## Proteins of cells isolated from the calvaria of naive mice [1-303 of 4552]

Mice were perfused with saline, and the skull cap (calvaria) was cleaned of soft tissue, minced and filtered to release cells from its marrow cavities. The calvarial marrow connects to the dura mater through small channels, and the study asks how it differs from the marrow of other bones. The dura was removed before the calvaria was processed.

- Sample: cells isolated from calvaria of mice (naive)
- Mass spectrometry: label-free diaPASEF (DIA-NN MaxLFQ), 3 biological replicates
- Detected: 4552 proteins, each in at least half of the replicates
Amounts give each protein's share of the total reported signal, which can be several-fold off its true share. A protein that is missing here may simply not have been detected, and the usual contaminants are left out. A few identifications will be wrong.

| rank | gene | accession | protein | amount (%) | found in |
| --- | --- | --- | --- | --- | --- |
| 1 | H2bc1/H2bc21 | P70696 | Histone H2B type 1-A | 4 | 3/3 |
| 2 | Hbb-bs | A8DUK4 | Beta-globin | 3.4 | 3/3 |
| 3 | H3-5/H3c1/H3c2/… | P02301 | Histone H3.3C | 3.3 | 3/3 |
| 4 | H4c1 | P62806 | Histone H4 | 2.9 | 3/3 |
| 5 | Hba | P01942 | Hemoglobin subunit alpha | 2.2 | 3/3 |
| 6 | Actb/Actg1 | P60710 | Actin, cytoplasmic 1 | 1.4 | 3/3 |
| 7 | Ahsg | P29699 | Alpha-2-HS-glycoprotein | 1.3 | 3/3 |
| 8 | Ngp | O08692 | Neutrophilic granule protein | 1.2 | 3/3 |
| 9 | H2bc9/H2bc4 | Q64478 | Histone H2B type 1-H | 1.2 | 3/3 |
| 10 | Itih2 | Q61703 | Inter-alpha-trypsin inhibitor heavy chain H2 | 1 | 3/3 |
| 11 | H1-2/H1-4/H1-1/… | P15864 | Histone H1.2 | 0.96 | 3/3 |
| 12 | Alb | P07724 | Albumin | 0.83 | 3/3 |
| 13 | S100a9 | P31725 | Protein S100-A9 | 0.63 | 3/3 |
| 14 | Chil3 | O35744 | Chitinase-like protein 3 | 0.56 | 3/3 |
| 15 | Ltf | P08071 | Lactotransferrin | 0.53 | 3/3 |
| 16 | Rps27a | P62983 | Ubiquitin-ribosomal protein eS31 fusion protein | 0.45 | 3/3 |
| 17 | H1-5 | P43276 | Histone H1.5 | 0.45 | 3/3 |
| 18 | Ppia | P17742 | Peptidyl-prolyl cis-trans isomerase A | 0.43 | 3/3 |
| 19 | A2m | Q6GQT1 | Alpha-2-macroglobulin-P | 0.4 | 3/3 |
| 20 | Serpinc1 | P32261 | Antithrombin-III | 0.38 | 3/3 |
| 21 | Col1a1 | P11087 | Collagen alpha-1(I) chain | 0.37 | 3/3 |
| 22 | H1-4 | P43274 | Histone H1.4 | 0.36 | 3/3 |
| 23 | Hbb-b1 | P02088 | Hemoglobin subunit beta-1 | 0.35 | 3/3 |
| 24 | Cfl1 | P18760 | Cofilin-1 | 0.34 | 3/3 |
| 25 | Col1a2 | Q01149 | Collagen alpha-2(I) chain | 0.34 | 3/3 |
| 26 | Itih4 | A6X935 | Inter alpha-trypsin inhibitor, heavy chain 4 | 0.34 | 3/3 |
| 27 | Anxa1 | P10107 | Annexin A1 | 0.32 | 3/3 |
| 28 | Lcn2 | P11672 | Neutrophil gelatinase-associated lipocalin | 0.31 | 3/3 |
| 29 | Calr | P14211 | Calreticulin | 0.29 | 3/3 |
| 30 | Pkm | P52480 | Pyruvate kinase PKM | 0.28 | 3/3 |
| 31 | Pfn1 | P62962 | Profilin-1 | 0.28 | 3/3 |
| 32 | Tuba1a | P68369 | Tubulin alpha-1A chain | 0.27 | 3/3 |
| 33 | Tkt | P40142 | Transketolase | 0.27 | 3/3 |
| 34 | Atp5f1b | P56480 | ATP synthase F(1) complex catalytic subunit beta, mitochondrial | 0.26 | 3/3 |
| 35 | Coro1a | O89053 | Coronin-1A | 0.26 | 3/3 |
| 36 | Cotl1 | Q9CQI6 | Coactosin-like protein | 0.25 | 3/3 |
| 37 | Ca2 | P00920 | Carbonic anhydrase 2 | 0.25 | 3/3 |
| 38 | Mug1 | P28665 | Murinoglobulin-1 | 0.25 | 2/3 |
| 39 | Eef1a1 | P10126 | Elongation factor 1-alpha 1 | 0.25 | 3/3 |
| 40 | Hspa8 | P63017 | Heat shock cognate 71 kDa protein | 0.25 | 3/3 |
| 41 | Hsp90ab1 | P11499 | Heat shock protein HSP 90-beta | 0.25 | 3/3 |
| 42 | Mpo | P11247 | Myeloperoxidase | 0.24 | 3/3 |
| 43 | Hnrnpa2b1 | O88569 | Heterogeneous nuclear ribonucleoproteins A2/B1 | 0.23 | 3/3 |
| 44 | Lcp1 | Q61233 | Plastin-2 | 0.23 | 3/3 |
| 45 | Prdx5 | P99029 | Peroxiredoxin-5, mitochondrial | 0.22 | 3/3 |
| 46 | Plekhh2 | Q8C115 | Pleckstrin homology domain-containing family H member 2 | 0.22 | 3/3 |
| 47 | Rac3/Rac1/Rac2 | P60764 | Ras-related C3 botulinum toxin substrate 3 | 0.22 | 3/3 |
| 48 | Atp5f1a | Q03265 | ATP synthase F(1) complex subunit alpha, mitochondrial | 0.22 | 3/3 |
| 49 | Afm | O89020 | Afamin | 0.21 | 3/3 |
| 50 | H2bc21 | Q64524 | Histone H2B type 2-E | 0.21 | 3/3 |
| 51 | Epx | P49290 | Eosinophil peroxidase | 0.21 | 3/3 |
| 52 | H2ac20/H2aj | Q64523 | Histone H2A type 2-C | 0.21 | 3/3 |
| 53 | Myh9 | Q8VDD5 | Myosin-9 | 0.2 | 3/3 |
| 54 | Prdx2 | Q61171 | Peroxiredoxin-2 | 0.2 | 3/3 |
| 55 | Tax1bp1 | Q3UKC1 | Tax1-binding protein 1 homolog | 0.2 | 3/3 |
| 56 | Apoa1 | Q00623 | Apolipoprotein A-I | 0.2 | 3/3 |
| 57 | Vim | P20152 | Vimentin | 0.2 | 3/3 |
| 58 | Ywhaz | P63101 | 14-3-3 protein zeta/delta | 0.19 | 3/3 |
| 59 | Aldh2 | P47738 | Aldehyde dehydrogenase, mitochondrial | 0.19 | 3/3 |
| 60 | Hsp90b1 | P08113 | Endoplasmin | 0.18 | 3/3 |
| 61 | Gapdh | P16858 | Glyceraldehyde-3-phosphate dehydrogenase | 0.18 | 3/3 |
| 62 | Hnrnpu | Q8VEK3 | Heterogeneous nuclear ribonucleoprotein U | 0.18 | 3/3 |
| 63 | Arhgdib | Q61599 | Rho GDP-dissociation inhibitor 2 | 0.18 | 3/3 |
| 64 | Txn | P10639 | Thioredoxin | 0.17 | 3/3 |
| 65 | Gsn | P13020 | Gelsolin | 0.17 | 3/3 |
| 66 | Calm1/Calm2/Calm3 | P0DP26 | Calmodulin-1 | 0.16 | 3/3 |
| 67 | Fbln1 | Q08879 | Fibulin-1 | 0.16 | 3/3 |
| 68 | C3 | P01027 | Complement C3 | 0.16 | 3/3 |
| 69 | Actg2/Acta1 | P63268 | Actin, gamma-enteric smooth muscle | 0.16 | 3/3 |
| 70 | Hmgb2 | P30681 | High mobility group protein B2 | 0.16 | 3/3 |
| 71 | Hspe1 | Q64433 | 10 kDa heat shock protein, mitochondrial | 0.16 | 3/3 |
| 72 | Hsp90aa1 | P07901 | Heat shock protein HSP 90-alpha | 0.16 | 3/3 |
| 73 | Ftl1 | P29391 | Ferritin light chain 1 | 0.15 | 3/3 |
| 74 | Myl6 | Q60605 | Myosin light polypeptide 6 | 0.15 | 3/3 |
| 75 | Slc25a5 | P51881 | ADP/ATP translocase 2 | 0.15 | 3/3 |
| 76 | Anxa5 | P48036 | Annexin A5 | 0.15 | 3/3 |
| 77 | P4hb | P09103 | Protein disulfide-isomerase | 0.14 | 3/3 |
| 78 | Ldha | P06151 | L-lactate dehydrogenase A chain | 0.14 | 3/3 |
| 79 | Elane | Q3UP87 | Neutrophil elastase | 0.14 | 3/3 |
| 80 | Blvrb | Q923D2 | Flavin reductase (NADPH) | 0.13 | 3/3 |
| 81 | Ahnak | E9Q616 | AHNAK nucleoprotein (desmoyokin) | 0.13 | 3/3 |
| 82 | Lgals1 | P16045 | Galectin-1 | 0.13 | 3/3 |
| 83 | Angptl1 | Q640P2 | Angiopoietin-related protein 1 | 0.13 | 3/3 |
| 84 | Eno1 | P17182 | Alpha-enolase | 0.13 | 3/3 |
| 85 | Rap1a/Rap1b | P62835 | Ras-related protein Rap-1A | 0.13 | 3/3 |
| 86 | Cd177 | Q8R2S8 | CD177 antigen | 0.13 | 3/3 |
| 87 | Myl12b | Q3THE2 | Myosin regulatory light chain 12B | 0.12 | 3/3 |
| 88 | Pglyrp1 | O88593 | Peptidoglycan recognition protein 1 | 0.12 | 3/3 |
| 89 | Prtn3 | Q61096 | Myeloblastin | 0.12 | 3/3 |
| 90 | Prdx6 | O08709 | Peroxiredoxin-6 | 0.12 | 3/3 |
| 91 | Hmgb1 | P63158 | High mobility group protein B1 | 0.12 | 3/3 |
| 92 | Eef2 | P58252 | Elongation factor 2 | 0.12 | 3/3 |
| 93 | Pdia3 | P27773 | Protein disulfide-isomerase A3 | 0.12 | 3/3 |
| 94 | Rpl12 | P35979 | Large ribosomal subunit protein uL11 | 0.12 | 3/3 |
| 95 | Pgd | Q9DCD0 | 6-phosphogluconate dehydrogenase, decarboxylating | 0.12 | 3/3 |
| 96 | Prdx1 | P35700 | Peroxiredoxin-1 | 0.11 | 3/3 |
| 97 | Ran | P62827 | GTP-binding nuclear protein Ran | 0.11 | 3/3 |
| 98 | Cox4i1 | P19783 | Cytochrome c oxidase subunit 4 isoform 1, mitochondrial | 0.11 | 3/3 |
| 99 | Sod1 | P08228 | Superoxide dismutase [Cu-Zn] | 0.11 | 3/3 |
| 100 | Mdh1 | P14152 | Malate dehydrogenase, cytoplasmic | 0.11 | 3/3 |
| 101 | Hnrnpk | P61979 | Heterogeneous nuclear ribonucleoprotein K | 0.11 | 3/3 |
| 102 | Eif5a | P63242 | Eukaryotic translation initiation factor 5A-1 | 0.11 | 3/3 |
| 103 | Flna | Q8BTM8 | Filamin-A | 0.11 | 3/3 |
| 104 | C4b | P01029 | Complement C4-B | 0.1 | 3/3 |
| 105 | Hspa5 | P20029 | Endoplasmic reticulum chaperone BiP | 0.1 | 3/3 |
| 106 | Ca1 | P13634 | Carbonic anhydrase 1 | 0.1 | 3/3 |
| 107 | Vcp | Q01853 | Transitional endoplasmic reticulum ATPase | 0.1 | 3/3 |
| 108 | Dync2h1 | Q45VK7 | Cytoplasmic dynein 2 heavy chain 1 | 0.1 | 3/3 |
| 109 | Mmp8 | O70138 | Neutrophil collagenase | 0.1 | 3/3 |
| 110 | Ahsp | Q9CY02 | Alpha-hemoglobin-stabilizing protein | 0.099 | 3/3 |
| 111 | Hp | Q61646 | Haptoglobin | 0.098 | 3/3 |
| 112 | Actbl2 | Q8BFZ3 | Beta-actin-like protein 2 | 0.098 | 3/3 |
| 113 | Rps18 | P62270 | Small ribosomal subunit protein uS13 | 0.098 | 3/3 |
| 114 | Rps20 | P60867 | Small ribosomal subunit protein uS10 | 0.098 | 3/3 |
| 115 | Arpc3 | Q9JM76 | Actin-related protein 2/3 complex subunit 3 | 0.097 | 3/3 |
| 116 | Lmnb1 | P14733 | Lamin-B1 | 0.095 | 3/3 |
| 117 | Tnnc2 | P20801 | Troponin C, skeletal muscle | 0.094 | 3/3 |
| 118 | Atp5if1 | O35143 | ATPase inhibitor, mitochondrial | 0.094 | 3/3 |
| 119 | Mmp9 | P41245 | Matrix metalloproteinase-9 | 0.094 | 3/3 |
| 120 | Rack1 | P68040 | Small ribosomal subunit protein RACK1 | 0.093 | 3/3 |
| 121 | Rplp0 | P14869 | Large ribosomal subunit protein uL10 | 0.093 | 3/3 |
| 122 | Eppk1 | Q8R0W0 | Epiplakin | 0.093 | 3/3 |
| 123 | Lta4h | P24527 | Leukotriene A-4 hydrolase | 0.092 | 3/3 |
| 124 | Mroh6 | V9GX81 | Maestro heat-like repeat family member 6 | 0.092 | 3/3 |
| 125 | Itgb2 | P11835 | Integrin beta-2 | 0.09 | 3/3 |
| 126 | Alox5ap | P30355 | Arachidonate 5-lipoxygenase-activating protein | 0.09 | 3/3 |
| 127 | Anxa2 | P07356 | Annexin A2 | 0.09 | 3/3 |
| 128 | Ctsg | P28293 | Cathepsin G | 0.089 | 3/3 |
| 129 | Lbr | Q3U9G9 | Delta(14)-sterol reductase LBR | 0.089 | 3/3 |
| 130 | Wdr1 | O88342 | WD repeat-containing protein 1 | 0.089 | 3/3 |
| 131 | H2az1/H2az2 | P0C0S6 | Histone H2A.Z | 0.089 | 3/3 |
| 132 | Ncl | P09405 | Nucleolin | 0.088 | 3/3 |
| 133 | Tpm3 | P21107 | Tropomyosin alpha-3 chain | 0.088 | 3/3 |
| 134 | Rab35 | Q6PHN9 | Ras-related protein Rab-35 | 0.087 | 3/3 |
| 135 | Tut4 | B2RX14 | Terminal uridylyltransferase 4 | 0.087 | 2/3 |
| 136 | Fth1 | P09528 | Ferritin heavy chain | 0.087 | 3/3 |
| 137 | Aldoa | P05064 | Fructose-bisphosphate aldolase A | 0.086 | 3/3 |
| 138 | Anxa3 | O35639 | Annexin A3 | 0.086 | 3/3 |
| 139 | Gpi | P06745 | Glucose-6-phosphate isomerase | 0.085 | 3/3 |
| 140 | Tuba3a/Tuba4a/Tuba8 | P05214 | Tubulin alpha-3 chain | 0.084 | 3/3 |
| 141 | Ppib | P24369 | Peptidyl-prolyl cis-trans isomerase B | 0.083 | 3/3 |
| 142 | Gstm1 | P10649 | Glutathione S-transferase Mu 1 | 0.083 | 3/3 |
| 143 | Srrm2 | Q8BTI8 | Serine/arginine repetitive matrix protein 2 | 0.082 | 3/3 |
| 144 | Tuba4a | P68368 | Tubulin alpha-4A chain | 0.082 | 3/3 |
| 145 | Rac2 | Q05144 | Ras-related C3 botulinum toxin substrate 2 | 0.081 | 3/3 |
| 146 | Cox6c | Q9CPQ1 | Cytochrome c oxidase subunit 6C | 0.081 | 3/3 |
| 147 | Rpl26 | P61255 | Large ribosomal subunit protein uL24 | 0.081 | 3/3 |
| 148 | Rps4x | P62702 | Small ribosomal subunit protein eS4 | 0.08 | 3/3 |
| 149 | Clic1 | Q9Z1Q5 | Chloride intracellular channel protein 1 | 0.08 | 3/3 |
| 150 | Camp | P51437 | Cathelicidin antimicrobial peptide | 0.079 | 3/3 |
| 151 | Mtco2 | P00405 | Cytochrome c oxidase subunit 2 | 0.079 | 3/3 |
| 152 | Cltc | Q68FD5 | Clathrin heavy chain 1 | 0.078 | 3/3 |
| 153 | Rpl10a | P53026 | Large ribosomal subunit protein uL1 | 0.078 | 3/3 |
| 154 | Rps9 | Q6ZWN5 | Small ribosomal subunit protein uS4 | 0.078 | 3/3 |
| 155 | Pcbp1 | P60335 | Poly(rC)-binding protein 1 | 0.078 | 3/3 |
| 156 | S100a8 | P27005 | Protein S100-A8 | 0.077 | 3/3 |
| 157 | Itih3 | Q61704 | Inter-alpha-trypsin inhibitor heavy chain H3 | 0.077 | 3/3 |
| 158 | Rplp2 | P99027 | Large ribosomal subunit protein P2 | 0.077 | 3/3 |
| 159 | Rps3 | P62908 | Small ribosomal subunit protein uS3 | 0.077 | 3/3 |
| 160 | Ywhab | Q9CQV8 | 14-3-3 protein beta/alpha | 0.077 | 3/3 |
| 161 | Mif | P34884 | Macrophage migration inhibitory factor | 0.077 | 3/3 |
| 162 | Msn | P26041 | Moesin | 0.077 | 3/3 |
| 163 | Hspd1 | P63038 | 60 kDa heat shock protein, mitochondrial | 0.076 | 3/3 |
| 164 | Serpinb1a | Q9D154 | Leukocyte elastase inhibitor A | 0.076 | 3/3 |
| 165 | S100a6 | P14069 | Protein S100-A6 | 0.076 | 3/3 |
| 166 | Rps21 | Q9CQR2 | Small ribosomal subunit protein eS21 | 0.076 | 3/3 |
| 167 | Ywhae | P62259 | 14-3-3 protein epsilon | 0.075 | 3/3 |
| 168 | Slc4a1 | P04919 | Band 3 anion transport protein | 0.075 | 3/3 |
| 169 | G6pdx | Q00612 | Glucose-6-phosphate 1-dehydrogenase X | 0.075 | 3/3 |
| 170 | Cox5a | P12787 | Cytochrome c oxidase subunit 5A, mitochondrial | 0.075 | 3/3 |
| 171 | Rab11b | P46638 | Ras-related protein Rab-11B | 0.074 | 3/3 |
| 172 | Pcna | P17918 | Proliferating cell nuclear antigen | 0.073 | 3/3 |
| 173 | Cs | Q9CZU6 | Citrate synthase, mitochondrial | 0.073 | 3/3 |
| 174 | Canx | P35564 | Calnexin | 0.072 | 3/3 |
| 175 | Rpl6 | P47911 | Large ribosomal subunit protein eL6 | 0.071 | 3/3 |
| 176 | Trap1 | Q9CQN1 | Heat shock protein 75 kDa, mitochondrial | 0.071 | 3/3 |
| 177 | Rpsa | P14206 | Small ribosomal subunit protein uS2 | 0.07 | 3/3 |
| 178 | Ddx39a/Ddx39b | Q8VDW0 | ATP-dependent RNA helicase DDX39A | 0.069 | 3/3 |
| 179 | Cap1 | P40124 | Adenylyl cyclase-associated protein 1 | 0.069 | 3/3 |
| 180 | Rpl38 | Q9JJI8 | Large ribosomal subunit protein eL38 | 0.069 | 3/3 |
| 181 | Tpi1 | P17751 | Triosephosphate isomerase | 0.069 | 3/3 |
| 182 | Tubb5 | P99024 | Tubulin beta-5 chain | 0.069 | 3/3 |
| 183 | Pa2g4 | P50580 | Proliferation-associated protein 2G4 | 0.069 | 3/3 |
| 184 | Rps12 | P63323 | Small ribosomal subunit protein eS12 | 0.068 | 3/3 |
| 185 | Rpl8 | P62918 | Large ribosomal subunit protein uL2 | 0.068 | 3/3 |
| 186 | Afg2a | Q3UMC0 | ATPase family gene 2 protein homolog A | 0.068 | 3/3 |
| 187 | Taldo1 | Q93092 | Transaldolase | 0.067 | 3/3 |
| 188 | Arhgef11 | Q68FM7 | Rho guanine nucleotide exchange factor (GEF) 11 | 0.067 | 3/3 |
| 189 | Itgb5 | O70309 | Integrin beta-5 | 0.067 | 3/3 |
| 190 | Cenpe | Q6RT24 | Centromere-associated protein E | 0.067 | 2/3 |
| 191 | Ear1 | P97426 | Eosinophil cationic protein 1 | 0.066 | 3/3 |
| 192 | Pgk1 | P09411 | Phosphoglycerate kinase 1 | 0.066 | 3/3 |
| 193 | Nme1/Nme2 | P15532 | Nucleoside diphosphate kinase A | 0.066 | 3/3 |
| 194 | Eef1g | Q9D8N0 | Elongation factor 1-gamma | 0.066 | 3/3 |
| 195 | Rab33b | O35963 | Ras-related protein Rab-33B | 0.065 | 3/3 |
| 196 | Sh3bgrl3 | Q91VW3 | SH3 domain-binding glutamic acid-rich-like protein 3 | 0.065 | 3/3 |
| 197 | Sfn | O70456 | 14-3-3 protein sigma | 0.065 | 3/3 |
| 198 | Anxa6 | P14824 | Annexin A6 | 0.064 | 3/3 |
| 199 | Hnrnpa3 | Q8BG05 | Heterogeneous nuclear ribonucleoprotein A3 | 0.064 | 3/3 |
| 200 | Npm1 | Q61937 | Nucleophosmin | 0.063 | 3/3 |
| 201 | Ttn | A2ASS6 | Titin | 0.063 | 3/3 |
| 202 | Rpl17 | Q9CPR4 | Large ribosomal subunit protein uL22 | 0.063 | 3/3 |
| 203 | Rpl19 | P84099 | Large ribosomal subunit protein eL19 | 0.062 | 3/3 |
| 204 | Rab15 | Q8K386 | Ras-related protein Rab-15 | 0.062 | 3/3 |
| 205 | Psme1 | P97371 | Proteasome activator complex subunit 1 | 0.062 | 3/3 |
| 206 | Nexn | Q7TPW1 | Nexilin | 0.062 | 3/3 |
| 207 | Park7 | Q99LX0 | Parkinson disease protein 7 homolog | 0.062 | 3/3 |
| 208 | Tln1 | P26039 | Talin-1 | 0.061 | 3/3 |
| 209 | Mdh2 | P08249 | Malate dehydrogenase, mitochondrial | 0.061 | 3/3 |
| 210 | Col3a1 | P08121 | Collagen alpha-1(III) chain | 0.061 | 3/3 |
| 211 | Lum | P51885 | Lumican | 0.061 | 3/3 |
| 212 | Rpl15 | Q9CZM2 | Large ribosomal subunit protein eL15 | 0.061 | 3/3 |
| 213 | Serpinf1 | P97298 | Pigment epithelium-derived factor | 0.06 | 3/3 |
| 214 | Dennd5a | Q6PAL8 | DENN domain-containing protein 5A | 0.06 | 3/3 |
| 215 | Vdac2 | Q60930 | Non-selective voltage-gated ion channel VDAC2 | 0.06 | 3/3 |
| 216 | Ddx5 | Q61656 | Probable ATP-dependent RNA helicase DDX5 | 0.06 | 3/3 |
| 217 | Ctsb | P10605 | Cathepsin B | 0.059 | 3/3 |
| 218 | Tagln2 | Q9WVA4 | Transgelin-2 | 0.059 | 3/3 |
| 219 | Arpc4 | P59999 | Actin-related protein 2/3 complex subunit 4 | 0.059 | 3/3 |
| 220 | Prdx3 | P20108 | Thioredoxin-dependent peroxide reductase, mitochondrial | 0.059 | 3/3 |
| 221 | Gpx1 | P11352 | Glutathione peroxidase 1 | 0.059 | 3/3 |
| 222 | Rab3gap1 | Q80UJ7 | Rab3 GTPase-activating protein catalytic subunit | 0.058 | 3/3 |
| 223 | Rpl18 | P35980 | Large ribosomal subunit protein eL18 | 0.058 | 3/3 |
| 224 | Rhog | P84096 | Rho-related GTP-binding protein RhoG | 0.058 | 3/3 |
| 225 | Abracl | Q4KML4 | Costars family protein ABRACL | 0.058 | 3/3 |
| 226 | Cyrib | Q921M7 | CYFIP-related Rac1 interactor B | 0.058 | 3/3 |
| 227 | Ssr1 | Q9CY50 | Translocon-associated protein subunit alpha | 0.057 | 3/3 |
| 228 | Gda | Q9R111 | Guanine deaminase | 0.057 | 3/3 |
| 229 | Crip1 | P63254 | Cysteine-rich protein 1 | 0.057 | 3/3 |
| 230 | Thbs1 | P35441 | Thrombospondin-1 | 0.057 | 3/3 |
| 231 | Eml5 | Q8BQM8 | Echinoderm microtubule-associated protein-like 5 | 0.057 | 3/3 |
| 232 | Eml6 | Q5SQM0 | Echinoderm microtubule-associated protein-like 6 | 0.056 | 3/3 |
| 233 | Pnp | P23492 | Purine nucleoside phosphorylase | 0.055 | 3/3 |
| 234 | Arhgdia | Q99PT1 | Rho GDP-dissociation inhibitor 1 | 0.055 | 3/3 |
| 235 | Lamp2 | P17047 | Lysosome-associated membrane glycoprotein 2 | 0.054 | 3/3 |
| 236 | Rps10 | P63325 | Small ribosomal subunit protein eS10 | 0.054 | 3/3 |
| 237 | Sri | Q6P069 | Sorcin | 0.054 | 3/3 |
| 238 | Rhoc/Rhoa | Q62159 | Rho-related GTP-binding protein RhoC | 0.054 | 3/3 |
| 239 | Eea1 | Q8BL66 | Early endosome antigen 1 | 0.054 | 3/3 |
| 240 | Hnrnpf | Q9Z2X1 | Heterogeneous nuclear ribonucleoprotein F | 0.054 | 3/3 |
| 241 | Ccdc50 | Q810U5 | Coiled-coil domain-containing protein 50 | 0.053 | 3/3 |
| 242 | Vps13c | Q8BX70 | Intermembrane lipid transfer protein VPS13C | 0.053 | 2/3 |
| 243 | Actn4 | P57780 | Alpha-actinin-4 | 0.053 | 3/3 |
| 244 | Vdac1 | Q60932 | Non-selective voltage-gated ion channel VDAC1 | 0.053 | 3/3 |
| 245 | Plg | P20918 | Plasminogen | 0.053 | 3/3 |
| 246 | Ube2n | P61089 | Ubiquitin-conjugating enzyme E2 N | 0.053 | 3/3 |
| 247 | Pros1 | Q08761 | Vitamin K-dependent protein S | 0.053 | 3/3 |
| 248 | Prss34 | Q80UR4 | Mast cell protease-11 | 0.053 | 3/3 |
| 249 | Ube2v1/Ube2v2 | Q9CZY3 | Ubiquitin-conjugating enzyme E2 variant 1 | 0.053 | 3/3 |
| 250 | Rps11 | P62281 | Small ribosomal subunit protein uS17 | 0.053 | 3/3 |
| 251 | Kidins220 | E9Q9B7 | Kinase D-interacting substrate 220 | 0.053 | 3/3 |
| 252 | Rpl35a | O55142 | Large ribosomal subunit protein eL33 | 0.053 | 3/3 |
| 253 | Cdc42 | P60766 | Cell division control protein 42 homolog | 0.052 | 3/3 |
| 254 | Rps8 | P62242 | Small ribosomal subunit protein eS8 | 0.052 | 3/3 |
| 255 | Rbbp4/Rbbp7 | Q60972 | Histone-binding protein RBBP4 | 0.052 | 3/3 |
| 256 | Arpc1b | Q9WV32 | Actin-related protein 2/3 complex subunit 1B | 0.052 | 3/3 |
| 257 | Ddost | O54734 | Dolichyl-diphosphooligosaccharide--protein glycosyltransferase 48 kDa subunit | 0.052 | 3/3 |
| 258 | Nme2 | Q01768 | Nucleoside diphosphate kinase B | 0.052 | 3/3 |
| 259 | Apob | E9Q414 | Apolipoprotein B-100 | 0.051 | 3/3 |
| 260 | Banf1 | O54962 | Barrier-to-autointegration factor | 0.051 | 3/3 |
| 261 | Pgam1 | Q9DBJ1 | Phosphoglycerate mutase 1 | 0.051 | 3/3 |
| 262 | Rps19 | Q9CZX8 | Small ribosomal subunit protein eS19 | 0.05 | 3/3 |
| 263 | Ckap4 | Q8BMK4 | Cytoskeleton-associated protein 4 | 0.05 | 3/3 |
| 264 | Rps15a | P62245 | Small ribosomal subunit protein uS8 | 0.05 | 3/3 |
| 265 | Itgam | P05555 | Integrin alpha-M | 0.05 | 3/3 |
| 266 | Rps3a | P97351 | Small ribosomal subunit protein eS1 | 0.05 | 3/3 |
| 267 | Kif5c | P28738 | Kinesin heavy chain isoform 5C | 0.05 | 2/3 |
| 268 | Upf2 | A2AT37 | Regulator of nonsense transcripts 2 | 0.05 | 3/3 |
| 269 | Rpl27a | P14115 | Large ribosomal subunit protein uL15 | 0.049 | 3/3 |
| 270 | Vcl | Q64727 | Vinculin | 0.049 | 3/3 |
| 271 | Aqp1 | Q02013 | Aquaporin-1 | 0.049 | 3/3 |
| 272 | Lyz2 | P08905 | Lysozyme C-2 | 0.049 | 3/3 |
| 273 | Dars1 | Q922B2 | Aspartate--tRNA ligase, cytoplasmic | 0.048 | 3/3 |
| 274 | Ifit1bl2 | Q3U687 | Interferon-induced protein with tetratricopeptide repeats 1B-like 2 | 0.048 | 3/3 |
| 275 | Eef1d | P57776 | Elongation factor 1-delta | 0.048 | 3/3 |
| 276 | Set | Q9EQU5 | Protein SET | 0.048 | 3/3 |
| 277 | Lgals3 | P16110 | Galectin-3 | 0.048 | 3/3 |
| 278 | Rps13 | P62301 | Small ribosomal subunit protein uS15 | 0.048 | 3/3 |
| 279 | Ptprc | P06800 | Receptor-type tyrosine-protein phosphatase C | 0.047 | 3/3 |
| 280 | Flnc | Q8VHX6 | Filamin-C | 0.047 | 3/3 |
| 281 | Ahcy | P50247 | Adenosylhomocysteinase | 0.047 | 3/3 |
| 282 | Tlr6 | Q9EPW9 | Toll-like receptor 6 | 0.047 | 3/3 |
| 283 | Rrn3 | B2RS91 | RNA polymerase I-specific transcription initiation factor RRN3 | 0.047 | 3/3 |
| 284 | Gdi2 | Q61598 | Rab GDP dissociation inhibitor beta | 0.046 | 3/3 |
| 285 | Arpc2 | Q9CVB6 | Actin-related protein 2/3 complex subunit 2 | 0.046 | 3/3 |
| 286 | Cenpp | Q9CZ92 | Centromere protein P | 0.046 | 2/3 |
| 287 | Aco2 | Q99KI0 | Aconitate hydratase, mitochondrial | 0.046 | 3/3 |
| 288 | Hnrnpab | Q99020 | Heterogeneous nuclear ribonucleoprotein A/B | 0.046 | 3/3 |
| 289 | Macroh2a1 | Q9QZQ8 | Core histone macro-H2A.1 | 0.046 | 3/3 |
| 290 | Dstn | Q9R0P5 | Destrin | 0.046 | 3/3 |
| 291 | Rpl4 | Q9D8E6 | Large ribosomal subunit protein uL4 | 0.046 | 3/3 |
| 292 | Ccdc47 | Q9D024 | PAT complex subunit CCDC47 | 0.046 | 3/3 |
| 293 | Pard3 | Q99NH2 | Partitioning defective 3 homolog | 0.046 | 2/3 |
| 294 | Acta1 | P68134 | Actin, alpha skeletal muscle | 0.046 | 3/3 |
| 295 | Nup85 | Q8R480 | Nuclear pore complex protein Nup85 | 0.046 | 3/3 |
| 296 | Lox | P28301 | Protein-lysine 6-oxidase | 0.046 | 3/3 |
| 297 | Hnrnpd | Q60668 | Heterogeneous nuclear ribonucleoprotein D0 | 0.045 | 3/3 |
| 298 | Eef1b | O70251 | Elongation factor 1-beta | 0.045 | 3/3 |
| 299 | Iqgap1 | Q9JKF1 | Ras GTPase-activating-like protein IQGAP1 | 0.045 | 3/3 |
| 300 | Pabpc1 | P29341 | Polyadenylate-binding protein 1 | 0.045 | 3/3 |
| 301 | Rpl7 | P14148 | Large ribosomal subunit protein uL30 | 0.045 | 3/3 |
| 302 | Actr3 | Q99JY9 | Actin-related protein 3 | 0.044 | 3/3 |
| 303 | Sun2 | Q8BJS4 | SUN domain-containing protein 2 | 0.044 | 3/3 |

Neutrophil granule proteins (neutrophilic granule protein, lactotransferrin, lipocalin-2, chitinase-like protein 3, myeloperoxidase) are prominent, as expected for marrow. Plasma proteins such as fetuin-A, albumin, inter-alpha-trypsin inhibitor chains and alpha-2-macroglobulin, together with haemoglobins, show that blood remains despite perfusion. Collagen I reflects bone and connective tissue matrix.